**PLOD1 – Procollagen-lysine,2-oxoglutarate 5-dioxygenase 1, Sus scrofa**

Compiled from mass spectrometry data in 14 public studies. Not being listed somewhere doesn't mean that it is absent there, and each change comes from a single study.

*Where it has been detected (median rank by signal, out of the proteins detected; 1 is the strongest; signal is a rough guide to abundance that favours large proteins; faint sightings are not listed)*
• anterior pituitary cells	#210 of 6400 (1 study)
• granulosa cells	#450 of 3700 (2 studies, 340 to 560)
• pancreatic ductal organoids	#1400 of 8300 (1 study)
• endometrium	#1300 of 5100 (1 study)
• breast	#930 of 2200 (1 study)
• left atrium	#1800 of 5200 (1 study)
• longissimus dorsi muscle	#1800 of 5100 (1 study)
• airway leukocytes	#1300 of 2400 (1 study)
• right ventricle	#1900 of 5000 (1 study)
• left ventricle	#1900 of 5000 (1 study)
• right atrium	#2100 of 5200 (1 study)
• lung upper lobe	#1800 of 2900 (1 study)
• pancreas	#2600 of 6000 (1 study)
• liver	#2600 of 5600 (1 study)
• lung lower lobe	#2100 of 3200 (1 study)
• lung	#3000 of 6100 (1 study)

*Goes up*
• abdominal sepsis with early APRV vs sham laparotomy, in blood plasma of female Yorkshire pigs depleted of abundant proteins, 36 h into the experiment: 2.3× (n=4)